Putative chaperonin Hsp60/Cpn60/TCP-1 (NVIE_014730) in Nitrososphaera viennensis

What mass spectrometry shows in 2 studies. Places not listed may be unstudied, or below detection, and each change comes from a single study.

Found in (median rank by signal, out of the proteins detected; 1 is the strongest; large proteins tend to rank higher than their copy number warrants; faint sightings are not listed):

cultured cells [rank 480 of 1100 (2 studies, 350 to 600)]

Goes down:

Nitrososphaera viennensis strain EN76 cultures; 0.1 mM vs 2 mM inorganic carbon, with catalase: 5× (n=9)
Nitrososphaera viennensis strain EN76 cultures; 0 mM vs 0.25 mM inorganic carbon, with pyruvate: 2.5× (n=5)